I79_022430 (Transcription elongation factor B polypeptide 2) in Cricetulus griseus

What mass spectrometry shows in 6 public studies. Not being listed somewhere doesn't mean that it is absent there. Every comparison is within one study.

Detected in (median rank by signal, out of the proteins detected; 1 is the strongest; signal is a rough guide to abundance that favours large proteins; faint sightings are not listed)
- CHO-K1 cells	#740 of 3000 (5 studies, 470 to 1500)
- CHO-K1GS cells	#1000 of 4700 (1 study)

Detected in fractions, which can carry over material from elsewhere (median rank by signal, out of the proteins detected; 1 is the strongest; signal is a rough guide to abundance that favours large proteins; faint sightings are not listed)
- CHO cells, subcellular fractions pooled	#1100 of 4600 (1 study)

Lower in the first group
- non-antibody-producing CHO-K1GS cells grown in shake-flask culture | stationary phase (168 h) vs exponential growth phase (96 h) | 1.5x (n=4)